Toxoplasma gondii RuvB family 1 protein (TGGT1_219590)

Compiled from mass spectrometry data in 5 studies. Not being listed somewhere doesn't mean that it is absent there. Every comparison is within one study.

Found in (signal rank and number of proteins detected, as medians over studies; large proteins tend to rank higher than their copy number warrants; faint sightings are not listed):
- tachyzoites: rank 920 of 4400 (3 studies, 660 to 1000)
- cultured cells: rank 740 of 2600 (1 study)

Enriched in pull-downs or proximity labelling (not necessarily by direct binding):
- anti-HA immunoprecipitations from Toxoplasma gondii tachyzoites | SDHB-HA pull-down vs QCR2-HA pull-down | quantified only in SDHB-HA IP (n=4)